# CHLRE_14g624350v5 Cyanobacterial-type MPBQ/MSBQ methyltransferase, Chlamydomonas reinhardtii

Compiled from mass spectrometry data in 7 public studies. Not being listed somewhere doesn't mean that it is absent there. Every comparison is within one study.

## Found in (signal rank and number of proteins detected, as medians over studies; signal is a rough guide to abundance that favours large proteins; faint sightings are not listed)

• cultured cells [rank 1700 of 4400 (6 studies, 640 to 2900)]

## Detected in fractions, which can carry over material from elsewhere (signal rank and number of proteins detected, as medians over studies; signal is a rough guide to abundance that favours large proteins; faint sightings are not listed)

• thylakoids, BN-PAGE gel region [rank 220 of 820 (1 study)]

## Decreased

• Chlamydomonas reinhardtii CC-4349 cells grown photoautotrophically; very low CO2 (24 h) vs high CO2, in wild type: quantified only in WT high CO2 (n=6)